## lcb2 (Serine palmitoyltransferase 2) in Schizosaccharomyces pombe

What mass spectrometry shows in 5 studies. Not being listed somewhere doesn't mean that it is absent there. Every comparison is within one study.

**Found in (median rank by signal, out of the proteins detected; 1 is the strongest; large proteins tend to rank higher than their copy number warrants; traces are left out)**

* cultured cells	no. 730 of 1800 (4 studies, 460 to 780)

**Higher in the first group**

* thiamine (6 h, slp1 repression) vs 0 h [fission yeast p41-nmt1:slp1 cells grown in EMM]: 1.6-fold (n=4)

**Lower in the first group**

* phosphate starvation for 12 h vs phosphate-replete medium [culture medium of Schizosaccharomyces pombe cells grown in defined synthetic medium for 12 h]: 1.5-fold (n=3)